== Equus caballus MMP3 Stromelysin-1 ==

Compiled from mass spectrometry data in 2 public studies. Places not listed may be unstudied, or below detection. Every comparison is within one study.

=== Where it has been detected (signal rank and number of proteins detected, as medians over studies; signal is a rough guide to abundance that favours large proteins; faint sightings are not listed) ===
common digital extensor tendon | rank 140 of 3800 (1 study)
superficial digital flexor tendon | rank 220 of 4600 (1 study)
deep digital flexor tendon | rank 430 of 3900 (1 study)
articular cartilage | rank 910 of 3000 (1 study)

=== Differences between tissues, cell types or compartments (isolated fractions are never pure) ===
Equus caballus; deep digital flexor tendon vs common digital extensor tendon: 3.4-fold lower (n=19)
Equus caballus; superficial digital flexor tendon vs common digital extensor tendon: 1.9-fold lower (n=19)